## Arabidopsis thaliana MBF1B, Multiprotein-bridging factor 1b

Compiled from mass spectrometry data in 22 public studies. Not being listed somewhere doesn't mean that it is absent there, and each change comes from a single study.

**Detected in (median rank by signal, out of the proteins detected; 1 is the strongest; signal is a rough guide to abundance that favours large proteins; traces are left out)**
embryo [no. 340 of 1900 (1 study)]
seed [no. 620 of 4400 (2 studies, 240 to 1000)]
seedling [no. 1300 of 4700 (6 studies, 560 to 2400)]
whole plant [no. 1700 of 4600 (3 studies, 890 to 2600)]
leaf [no. 1300 of 2300 (2 studies, 680 to 1900)]
rosette [no. 1700 of 4000 (2 studies, 1100 to 2300)]
shoot [no. 2400 of 4500 (2 studies, 1700 to 3200)]
cell suspension culture [no. 2900 of 4800 (1 study)]
root [no. 4100 of 7800 (2 studies, 3000 to 5200)]

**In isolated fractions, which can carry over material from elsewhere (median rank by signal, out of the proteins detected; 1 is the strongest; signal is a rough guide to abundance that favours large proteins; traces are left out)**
seed, monosomes [no. 460 of 6300 (1 study)]
seed, polysomes [no. 550 of 5300 (1 study)]

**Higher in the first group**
gnat7 knockout vs wild type, in rosette leaves of 7-week-old Arabidopsis thaliana Col-0 plants grown in short days: 1.7× (n=4)
Cvi-0 vs Col-0, imbibed seeds, polysomal fraction, in seeds of Arabidopsis thaliana accession Cvi-0 vs seeds of Arabidopsis thaliana accession Col-0: 3.1× (n=3)

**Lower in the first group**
imbibed (48 h) vs freshly harvested seeds, polysomal fraction, in seeds of Arabidopsis thaliana accession Col-0: 5.4× (n=3)

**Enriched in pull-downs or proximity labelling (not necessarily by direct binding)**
UV crosslinked vs non-crosslinked oligo(dT) capture, in oligo(dT) RNA interactome capture pull-downs from leaves of mature Arabidopsis thaliana Col-0 plants: 7.6× (n=4)